HCC2 Protein SCO1 homolog 2, mitochondrial in Arabidopsis thaliana [Q8LAL0]

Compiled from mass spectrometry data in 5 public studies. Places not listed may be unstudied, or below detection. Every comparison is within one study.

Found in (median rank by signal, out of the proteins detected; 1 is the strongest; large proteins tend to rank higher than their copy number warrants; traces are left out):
• mature pollen: #1600 of 3700 (1 study)
• cell suspension culture: #3200 of 4800 (1 study)
• whole plant: #5800 of 10000 (1 study)
• seed: #5000 of 7800 (1 study)

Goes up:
• lon1-1 mutant vs wild type Col-0, in 8-day-old dark-grown seedlings of Arabidopsis thaliana: 2.8× (n=3)